**Dmel\CG5254 (EG:BACR19J1.2 protein), Drosophila melanogaster**

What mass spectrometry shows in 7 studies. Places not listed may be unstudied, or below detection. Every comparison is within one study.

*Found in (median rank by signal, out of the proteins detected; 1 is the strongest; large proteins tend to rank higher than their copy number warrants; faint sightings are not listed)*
* prepupa [#1200 of 6900 (1 study)]
* head [#1200 of 5100 (2 studies, 860 to 1500)]
* flight muscle [#1000 of 2200 (1 study)]
* larva [#1600 of 5100 (2 studies, 820 to 2400)]
* testis [#2500 of 5700 (1 study)]

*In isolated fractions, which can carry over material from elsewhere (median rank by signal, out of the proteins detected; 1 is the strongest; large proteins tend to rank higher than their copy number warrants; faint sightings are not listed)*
* Kc167 cells, nucleus [#370 of 3600 (1 study)]